**Mus musculus Ubiquitin carboxyl-terminal hydrolase 45 (Usp45) [Q8K387]**

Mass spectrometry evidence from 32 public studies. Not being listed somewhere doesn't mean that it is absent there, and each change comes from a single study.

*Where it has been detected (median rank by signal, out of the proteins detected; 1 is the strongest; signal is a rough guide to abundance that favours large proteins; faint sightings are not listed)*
- reticulocytes  no. 1300 of 1900 (1 study)
- Hepa 1-6 cells  no. 2500 of 4500 (1 study)
- hematopoietic progenitor cells  no. 3100 of 6600 (1 study)
- BV-2 cells  no. 3900 of 7100 (2 studies, 2400 to 5400)
- cerebral cortex  no. 4200 of 7900 (2 studies, 3100 to 5300)
- lymph node T cells  no. 3900 of 7000 (1 study)
- embryonic fibroblasts  no. 3900 of 6700 (3 studies, 930 to 5300)
- embryonic stem cells  no. 3700 of 5700 (3 studies, 1400 to 5100)
- embryo head  no. 4500 of 7400 (1 study)
- CD8+ T cells  no. 4900 of 7900 (1 study)
- hepatoma cells  no. 5200 of 8600 (1 study)
- IMG microglial cells  no. 4900 of 7300 (1 study)
- brain  no. 5700 of 9700 (2 studies, 5000 to 6500)
- B cells  no. 5100 of 7500 (1 study)

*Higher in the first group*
- TLR9 ligand added vs none, in wild-type B cells stimulated with anti-IgM and anti-CD40 — splenic CD23+ B cells from mice, purified and stimulated in vitro — 2.3× (n=4)
- TLR9 ligand added vs none, in Rock1 knockout B cells stimulated with anti-IgM and anti-CD40 — splenic CD23+ B cells from mice, purified and stimulated in vitro — 2× (n=4)
- T-cadherin siRNA vs control siRNA — C2C12 mouse myotubes — 2× (n=4)
- CD3/CD28 stimulation for 48 h vs not stimulated, Foxk1 knockout — CD8+ T cells from wild-type mice — 3.1× (n=4)
- day 3 vs day 0 of reprogramming, CYLD-deficient — mouse embryonic fibroblasts and early iPSC colonies during reprogramming with Yamanaka factors — quantified only in KO day 3 (n=3)
- 2i + LIF medium vs serum + LIF medium — 46C mouse embryonic stem cells — 1.7× (n=2)
- Ndufs4 knockout vs non-targeting control — allograft tumors of mouse melanoma cells grown in C57BL/6 mice — 1.9× (n=4)
- Psmb7 knockout vs ROSA control knockout, both stimulated with LPS — RAW264.7-Dox-Cas9 mouse macrophage cells with Cas9 induced by doxycycline — 1.5× (n=3)

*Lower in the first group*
- PD184352 (2 uM) vs no inhibitor, both GP33-stimulated for 24 h — CD8 T cells sorted from lymph nodes of P14 TCR-transgenic mice after in vitro peptide stimulation — 1.7× (n=3)
- CYLD-deficient vs wild-type, day 3 of reprogramming — mouse embryonic fibroblasts and early iPSC colonies during reprogramming with Yamanaka factors — 1.8× (n=3)
- 48 h of epiblast-like cell induction vs untreated — mouse embryonic stem cells (E14TG2a) differentiated towards epiblast-like cells — 1.9× (n=4)
- 72 h of epiblast-like cell induction vs untreated — mouse embryonic stem cells (E14TG2a) differentiated towards epiblast-like cells — 1.9× (n=4)
- Elp3 knockout vs control, both DMSO — mouse EPP2 pancreatic cancer cells with doxycycline-induced Cas9 — 1.7× (n=5)
- 50 nM rapamycin (40 h) vs DMSO in control cells — mouse EPP2 pancreatic cancer cells with doxycycline-induced Cas9 — 1.5× (n=5)
- Elp3 knockout vs control, both with 50 nM rapamycin — mouse EPP2 pancreatic cancer cells with doxycycline-induced Cas9 — 1.6× (n=5)
- 6-AN/Cys@ZIF-8 (24 h) vs untreated — mouse Hepa1-6 hepatoma cells — 1.6× (n=4)
- CCl4 vs olive oil control — liver of male C57BL/6 mice — 1.3× (n=3)
- 32 °C vs 37 °C, both in 350 mOsm/l medium — quiescent primary lung fibroblasts from mice, grown to confluence in culture — 1.4× (n=2)

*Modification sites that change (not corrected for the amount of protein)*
- S452 phosphorylation (Q8K387): 32 °C vs 37 °C, both in 350 mOsm/l medium — quiescent primary lung fibroblasts from mice, grown to confluence in culture — 1.7× lower (n=2)